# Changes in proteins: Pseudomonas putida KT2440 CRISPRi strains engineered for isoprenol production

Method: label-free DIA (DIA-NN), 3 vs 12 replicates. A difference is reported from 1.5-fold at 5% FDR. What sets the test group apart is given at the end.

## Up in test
gene_name	protein_name	fold	same_direction_in
PP_3781	Oxygen-independent Coproporphyrinogen III oxidase family protein	8.5x	3/3
PP_5467	DUF945 family protein	7.5x	3/3
cspD	Cold shock-like protein CspD	7.4x	3/3
PP_1157	Acetolactate synthase	7.2x	3/3
fumC-I	Fumarate hydratase class II	5.3x	3/3
sad-II	NAD+-dependent succinate semialdehyde dehydrogenase	5.1x	3/3
PP_2345	PepSY domain-containing protein	5x	2/2
fpvA	Outer membrane ferripyoverdine receptor FpvA, TonB-dependent	4.9x	3/3
exbB	Biopolymer transport protein ExbB	4.5x	3/3
PP_2144	Transcriptional regulator, TetR family	4.3x	3/3
PP_3924	SCP2 domain-containing protein	4.3x	3/3
pvdM	Dipeptidase	4x	3/3
ruvA	Holliday junction branch migration complex subunit RuvA	4x	3/3
PP_4775	Glycine zipper family protein	3.5x	3/3
bioH	Pimeloyl-[acp] methyl ester esterase	3.4x	3/3
PP_2474	Glutathione S-transferase family protein	3.1x	3/3
PP_1190	DUF1456 family protein	3x	3/3
PP_5651	Uncharacterized protein	2.9x	3/3
PP_3775	Sarcosine oxidase	2.9x	3/3
PP_0544	Arginine/agmatine antiporter	2.9x	3/3
dapF	Diaminopimelate epimerase	2.8x	3/3
PP_1510	Carboxyvinyl-carboxyphosphonate phosphorylmutase	2.8x	3/3
PP_5023	Amino acid ABC transporter, permease protein	2.7x	3/3
fadH	2,4-dienoyl-CoA reductase	2.7x	3/3
PP_4652	Membrane protein	2.7x	3/3
nudJ	Phosphatase NudJ	2.7x	3/3
phnW	2-aminoethylphosphonate--pyruvate transaminase	2.6x	3/3
PP_1246	Uncharacterized protein	2.6x	3/3
ispF	2-C-methyl-D-erythritol 2,4-cyclodiphosphate synthase	2.5x	3/3
PP_2125	Probable lipid kinase YegS-like	2.5x	3/3
recD	RecBCD enzyme subunit RecD	2.4x	3/3
PP_2330	ATP-grasp domain-containing protein	2.4x	3/3
phnX	Phosphonoacetaldehyde hydrolase	2.4x	3/3
PP_5737	Uncharacterized protein	2.4x	3/3
PP_4602	Transcriptional regulator, AraC family	2.4x	3/3
rsmA	Ribosomal RNA small subunit methyltransferase A	2.4x	3/3
PP_1502	OmpA family protein	2.4x	3/3
fadB	Fatty acid oxidation complex subunit alpha	2.3x	3/3
PP_1236	Glycine cleavage system transcriptional repressor	2.3x	3/3
fadD-I	Long-chain-fatty-acid--CoA ligase	2.3x	3/3
sspB	ClpXP protease specificity-enhancing factor	2.2x	3/3
proC	Pyrroline-5-carboxylate reductase	2.2x	3/3
PP_0085	DUF883 domain-containing protein	2.2x	3/3
PP_0416	Phosphoglycolate phosphatase	2.1x	2/2
PP_1245	SH3b domain-containing protein	2.1x	3/3
cheZ	Protein phosphatase CheZ	2.1x	3/3
PP_5100	dITP/XTP pyrophosphatase	2.1x	3/3
PP_2792	DUF6285 domain-containing protein	2.1x	3/3
plpB	NLPA lipoprotein	2.1x	3/3
PP_1235	thioredoxin-dependent peroxiredoxin	2x	3/3
PP_3705	GAF domain-containing protein	2x	3/3
davD	Glutarate-semialdehyde dehydrogenase	2x	3/3
cmoA	Carboxy-S-adenosyl-L-methionine synthase	2x	2/2
psd	Phosphatidylserine decarboxylase proenzyme	2x	3/3
rsmG	Ribosomal RNA small subunit methyltransferase G	2x	3/3
PP_2059	UPF0337 protein PP_2059	1.9x	3/3
PP_2442	UPF0502 protein PP_2442	1.9x	3/3
PP_1786	Glycosyl transferase	1.9x	3/3
mazG	Modified nucleoside triphosphate pyrophosphohydrolase	1.9x	3/3
PP_0541	Acetyltransferase, GNAT family	1.9x	3/3
fadA	3-ketoacyl-CoA thiolase	1.9x	3/3
PP_5147	Hydrolase, haloacid dehalogenase-like family	1.9x	3/3
hisB	Imidazoleglycerol-phosphate dehydratase	1.9x	3/3
PP_5039	DUF924 domain-containing protein	1.8x	3/3
pycB	Pyruvate carboxylase subunit B	1.8x	3/3
oprH	Outer membrane protein H1	1.8x	3/3
PP_1392	NAD-binding protein	1.8x	3/3
PP_1503	DUF4398 domain-containing protein	1.8x	3/3
puuD	Uricase/urate oxidase	1.8x	3/3
hisF	Imidazole glycerol phosphate synthase subunit HisF	1.8x	3/3
davT	5-aminovalerate aminotransferase DavT	1.8x	3/3
eutB	Ethanolamine ammonia-lyase large subunit	1.8x	3/3
map	Methionine aminopeptidase	1.7x	3/3
PP_0582	Thiolase family protein	1.7x	3/3
moeA	Molybdopterin molybdenumtransferase	1.7x	3/3
PP_4203	Electron transfer flavoprotein-ubiquinone oxidoreductase	1.7x	3/3
PP_3019	Carbon-nitrogen hydrolase family protein	1.7x	3/3
PP_4448	Helicase HerA central domain-containing protein	1.7x	3/3
metF	Methylenetetrahydrofolate reductase	1.7x	3/3
PP_4817	MaoC domain protein	1.6x	3/3
PP_0183	Glutathione S-transferase	1.6x	3/3
tyrB	Aminotransferase	1.6x	3/3
PP_4310	Hydantoin racemase	1.6x	3/3
idh	Isocitrate dehydrogenase	1.6x	3/3
pycA	Pyruvate carboxylase subunit A	1.6x	3/3
PP_4633	SMc04008-like domain-containing protein	1.6x	3/3
mrcA	Penicillin-binding protein 1A	1.6x	3/3
PP_4867	Branched-chain amino acid ABC transporter, periplasmic amino acid-binding protein (BraC-like)	1.6x	3/3
def1	Peptide deformylase 1	1.6x	3/3
PP_1322	Lipoprotein	1.6x	3/3
prfB	Peptide chain release factor 2	1.5x	3/3
PP_1519	Lipoprotein	1.5x	3/3
mqo2	Probable malate:quinone oxidoreductase 2	1.5x	3/3
PP_1291	PhoH family protein	1.5x	3/3
argC1	N-acetyl-gamma-glutamyl-phosphate reductase 1	1.5x	3/3
phoP	Two component system DNA-binding transcriptional dual regulator	1.5x	3/3

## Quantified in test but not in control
gene_name	name	replicates_detected
syrB	Syringomycin biosynthesis enzyme 2	3/3
PP_3787	Beta-ketoacyl-[acyl-carrier-protein] synthase III N-terminal domain-containing protein	3/3
aspC	Aminotransferase	3/3
PP_3802	Cation ABC transporter, ATP-binding protein	3/3

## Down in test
gene_name	protein	fold	same_direction_in
PP_1389	Oxaloacetate decarboxylase	15x	2/2
aldB-II	Aldehyde dehydrogenase	14x	3/3
pcaC	4-carboxymuconolactone decarboxylase	10x	2/2
pedE	Quinoprotein alcohol dehydrogenase PedE	9.1x	3/3
nicB	Nicotinate dehydrogenase subunit B	8.7x	2/2
emrA	Multidrug efflux transport system-membrane fusion protein	8.2x	2/2
mqo1	Probable malate:quinone oxidoreductase 1	6.8x	3/3
PP_0368	Acyl-CoA dehydrogenase	6.4x	3/3
ccoO-II	Cytochrome c oxidase subunit, cbb3-type	6.3x	3/3
PP_0375	Prolyl oligopeptidase family protein	5.5x	3/3
dadA2	D-amino acid dehydrogenase 2	5.2x	2/2
PP_1119	UPF0225 protein PP_1119	5x	2/2
pqqC	Pyrroloquinoline-quinone synthase	4.7x	3/3
sucA	oxoglutarate dehydrogenase (succinyl-transferring)	4.5x	3/3
aceA	Isocitrate lyase	4.5x	3/3
sucB	Dihydrolipoyllysine-residue succinyltransferase component of 2-oxoglutarate dehydrogenase complex	4.2x	3/3
lpdG	Dihydrolipoyl dehydrogenase	3.9x	3/3
ihfB	Integration host factor subunit beta	3.9x	3/3
bkdAB	Branched-chain alpha-keto acid dehydrogenase complex, beta subunit	3.8x	3/3
PP_1980	Acyl-CoA thioesterase	3.8x	3/3
mmsA-II	methylmalonate-semialdehyde dehydrogenase (CoA acylating)	3.7x	3/3
mmsB	3-hydroxyisobutyrate dehydrogenase	3.6x	3/3
yqhD	Alcohol dehydrogenase, NAD(P)-dependent	3.5x	2/2
ndh	NADH dehydrogenase	3.5x	3/3
pqqB	Coenzyme PQQ synthesis protein B	3.5x	3/3
tpm	Thiopurine S-methyltransferase	3.5x	3/3
PP_2361	Chaperone protein	3.3x	3/3
dadX	Alanine racemase, catabolic	3.3x	3/3
PP_2052	Bifunctional enzyme: sugar-phosphatase/mannitol-1-phosphate 5-dehydrogenase	3.2x	3/3
PP_2436	Transcriptional regulator, LysR family	2.9x	3/3
sucC	Succinate--CoA ligase [ADP-forming] subunit beta	2.9x	3/3
PP_1631	AMP nucleosidase	2.8x	2/2
hmgC	Maleylacetoacetate isomerase	2.8x	2/2
cadA-III	Cadmium translocating P-type ATPase	2.8x	3/3
sucD	Succinate--CoA ligase	2.8x	3/3
rpmA	Large ribosomal subunit protein bL27	2.7x	3/3
ureC	Urease subunit alpha	2.6x	3/3
pcaR	Transcription regulatory protein (Pca regulon)	2.6x	3/3
PP_1983	PAS/PAC/GAF sensor-containing diguanylate cyclase/phosphodiesterase	2.6x	2/2
prpF	Aconitate isomerase	2.5x	3/3
betB	Betaine aldehyde dehydrogenase	2.4x	3/3
mmsA-I	methylmalonate-semialdehyde dehydrogenase (CoA acylating)	2.4x	3/3
hrpA	ATP-dependent helicase HrpA	2.4x	3/3
oprG	Outer membrane protein OprG	2.4x	3/3
pagL-II	Lipid A deacylase	2.3x	3/3
fadBA	3-hydroxyacyl-CoA dehydrogenase type-2	2.2x	3/3
fliI	Flagellum-specific ATP synthase	2.2x	3/3
fdoH	Formate dehydrogenase iron-sulfur subunit	2.2x	3/3
acsA1	Acetyl-coenzyme A synthetase 1	2.2x	3/3
hpd	4-hydroxyphenylpyruvate dioxygenase	2.2x	3/3
glpK	Glycerol kinase	2.1x	3/3
adk	Adenylate kinase	2.1x	3/3
rbfA	Ribosome-binding factor A	2x	3/3
metR-I	HTH-type transcriptional regulator MetR	2x	3/3
fliM	Flagellar motor switch protein FliM	2x	3/3
leuA	2-isopropylmalate synthase	2x	3/3
prpC	Citrate synthase	2x	3/3
PP_0202	CBS domain-containing protein	1.9x	3/3
arcA	Arginine deiminase	1.9x	3/3
PP_4870	Azurin	1.9x	3/3
gcd	Quinoprotein glucose dehydrogenase	1.9x	3/3
PP_0111	Electron transport protein SCO1/SenC	1.9x	3/3
PP_2396	DUF4174 domain-containing protein	1.9x	3/3
PP_0615	Branched-chain amino acid ABC transporter, ATP-binding protein	1.9x	2/2
kguE	Epimerase	1.9x	3/3
arcB	Ornithine carbamoyltransferase, catabolic	1.8x	3/3
ypfJ	Zinc metalloprotease	1.8x	3/3
tesB	Acyl-CoA thioesterase II	1.8x	3/3
arcC	Carbamate kinase	1.8x	3/3
bkdB	Dihydrolipoamide acetyltransferase component of pyruvate dehydrogenase complex	1.8x	3/3
kguK	2-ketogluconokinase	1.8x	3/3
PP_1272	Multidrug efflux MFS membrane fusion protein	1.8x	3/3
ilvI	Acetolactate synthase	1.7x	3/3
ahpC	Alkyl hydroperoxide reductase C	1.7x	3/3
ptxS	HTH-type transcriptional regulator PtxS	1.7x	3/3
hmgB	fumarylacetoacetase	1.7x	3/3
ydiJ	D-2-hydroxyglutarate dehydrogenase	1.7x	3/3
PP_3693	Transcriptional regulator MvaT, P16 subunit	1.7x	3/3
PP_2424	RNA 2',3'-cyclic phosphodiesterase	1.7x	3/3
PP_2128	CheV-like chemotaxis protein	1.7x	3/3
argJ	Arginine biosynthesis bifunctional protein ArgJ	1.7x	3/3
PP_4515	Transcriptional regulator, MarR family	1.7x	3/3
oprB-I	Carbohydrate-selective porin	1.7x	3/3
PP_3611	Uncharacterized protein	1.6x	3/3
copB-II	Copper resistance protein B	1.6x	3/3
PP_3431	D-lactate dehydratase	1.6x	3/3
rluB	Pseudouridine synthase	1.6x	3/3
ghrB	2-ketoaldonate reductase / hydroxypyruvate/glyoxylate reductase	1.6x	3/3
prmB	Ribosomal protein uL3 glutamine methyltransferase	1.6x	3/3
petA	Ubiquinol-cytochrome c reductase iron-sulfur subunit	1.6x	3/3
petC	Ubiquinol--cytochrome c reductase, cytochrome c1	1.6x	3/3
ohr	Organic hydroperoxide resistance protein	1.6x	3/3
PP_1347	Glutathione S-transferase family protein	1.6x	3/3
aldB-I	Aldehyde dehydrogenase	1.6x	3/3
PP_2550	Probable transcriptional regulatory protein PP_2550	1.6x	3/3
acnA-II	aconitate hydratase	1.6x	3/3
rpsC	Small ribosomal subunit protein uS3	1.6x	3/3
PP_2081	Putative phosphoenolpyruvate synthase regulatory protein	1.6x	3/3
gcvP1	Glycine dehydrogenase (decarboxylating) 1	1.6x	3/3
ttgA	Probable efflux pump periplasmic linker TtgA	1.6x	3/3
yhiI	Translation-related protein	1.6x	3/3
gtsA	Mannose/glucose ABC transporter, glucose-binding periplasmic protein	1.5x	3/3
obg	GTPase Obg	1.5x	3/3

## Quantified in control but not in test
gene_name	description	replicates_detected
PP_1399	Heme utilization protein	12/12
PP_2663	GfdT protein	12/12
pqqE	PqqA peptide cyclase	12/12
PP_2662	Porin domain-containing protein	11/12
PP_2668	ABC efflux transporter, ATP-binding protein	12/12
agmR	Glycerol metabolism activator	11/12
PP_0871	Glycine betaine/carnitine/choline ABC transporter, permease protein	11/12
PP_2678	Hydrolase	10/12
PP_2664	histidine kinase	10/12
PP_3558	Amino acid transporter, periplasmic amino acid-binding protein	11/12
PP_1146	Lipoprotein	12/12
PP_2677	Quinoprotein dehydrogenase-associated SoxYZ-like carrier	11/12
rbsD	D-ribose pyranase	10/12
PP_3629	PhnB-like domain-containing protein	11/12

The comparison: CRISPRi PP_0368+PP_0751+PP_4189 vs control strain. An isoprenol-producing Pseudomonas putida KT2440 strain with a CRISPR interference guide array repressing the acyl-CoA dehydrogenase PP_0368, the malate:quinone oxidoreductase mqo1 (PP_0751) and sucA (PP_4189), the E1 subunit of 2-oxoglutarate dehydrogenase in the TCA cycle, is compared with the study's control strain. Because CRISPR interference blocks transcription, genes downstream of a target in the same operon can also be reduced.

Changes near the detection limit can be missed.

Mqo1, PP_0368 and SucA fall, together with SucB and LpdG, which lie downstream of sucA and likely share its transcript. Isocitrate lyase AceA and the aldehyde dehydrogenase AldB-II decrease, while fumarase FumC-I rises.